# Metabolites in serum of uninjured, uninfected mice by GC-TOF mass spectrometry

Serum was collected by cardiac puncture from mice that were neither burned nor infected. These mice are the baseline group in a study looking for serum markers of sepsis after burn injury. Small polar metabolites were extracted, chemically derivatized and measured by gas chromatography–time-of-flight mass spectrometry.

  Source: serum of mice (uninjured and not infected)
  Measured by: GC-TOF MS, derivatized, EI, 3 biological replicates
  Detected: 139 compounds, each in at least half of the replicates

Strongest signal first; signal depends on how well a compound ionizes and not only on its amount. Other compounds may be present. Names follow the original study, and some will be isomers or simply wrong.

  Lactic acid
  Urea
  Alanine
  Glycerol
  Stearic acid
  Pyroglutamic acid
  Leucine
  Valine
  Glucose
  Ornithine
  Lysine
  Tryptophan
  Palmitic acid
  Cholesterol
  Citric acid
  Tyrosine
  Isoleucine
  myo-Inositol
  Glycine
  Phosphate
  Serine
  Glutamine
  Mannose
  Threonine
  Ethanolamine
  Arachidonic acid
  Phenylalanine
  Glycerol 3-phosphate
  Pelargonic acid
  Methionine
  beta-Alanine
  Linoleic acid
  Pentobarbital
  Oleic acid
  Itaconic acid
  Xylose
  Glutamic acid
  Sorbitol
  Glyceric acid
  5-Methoxytryptamine
  3-Hydroxybutyric acid
  Histidine
  Taurine
  Aspartic acid
  Allantoic acid
  Creatinine
  Benzoic acid
  Citraconic acid
  Pseudouridine
  2-Hydroxybutyric acid
  trans-4-Hydroxyproline
  2,3-Butanediol
  Citrulline
  Mannitol
  Pyruvic acid
  3-Aminoisobutyric acid
  Hydroxycarbamic acid
  Uric acid
  Lactulose
  Heptadecanoic acid
  Tagatose
  Indole-3-propionic acid
  Hippuric acid
  Threonic acid
  Ribose
  Indole-3-lactic acid
  MG 18:1
  Nonadecanoic acid
  Fructose
  Glycolic acid
  Isobutene glycol
  Fucose
  Malic acid
  Succinic acid
  Lauric acid
  Myristic acid
  alpha-Tocopherol
  Asparagine
  Palmitoleic acid
  4-Hydroxybutyric acid
  Arabitol
  Isocitric acid
  Lyxitol
  Lactamide
  3-Aminoglutaric acid
  Methionine sulfoxide
  Indole-3-acetic acid
  Caprolactam
  Isothreonic acid
  Aminomalonic acid
  Uracil
  Arachidic acid
  Lyxose
  Xylitol
  Hexuronic acid
  Cysteine
  beta-Sitosterol
  Oxalic acid
  Capric acid
  Hexitol
  N-Acetylhexosamine
  Glycerol 3-galactoside
  Phosphoenolpyruvic acid
  2-Oxoglutaric acid
  Thymidine
  Citramalic acid
  Ribitol
  Uridine
  2-Deoxytetronic acid
  Trehalose
  Thymine
  Lactose
  Homoserine
  Ribonic acid
  Threitol
  Sucrose
  Aconitic acid
  3,6-Anhydrogalactose
  Dodecanol
  2-Hydroxyglutaric acid
  4-Methylbenzenesulfonamide
  Octadecanol
  3-Ureidopropionic acid
  Hexose 6-phosphate
  Gluconic acid
  Orotic acid
  2-Aminoadipic acid
  Fumaric acid
  Glycerol 2-phosphate
  Pinitol
  Pantothenic acid
  Gondoic acid
  Raffinose
  N-Acetylmannosamine
  p-Tolyl glucuronide
  Glutaric acid
  Quinic acid
  Fructose 6-phosphate
  3-Phosphoglyceric acid

Lactic acid, urea, alanine, glycerol and branched-chain amino acids rank near the top, which is typical of mammalian serum. The blood was left to clot at room temperature for a few hours, so glycolysis by blood cells during clotting could lower glucose and raise lactate. Pentobarbital, detected here, is often used to anaesthetise or euthanise laboratory mice.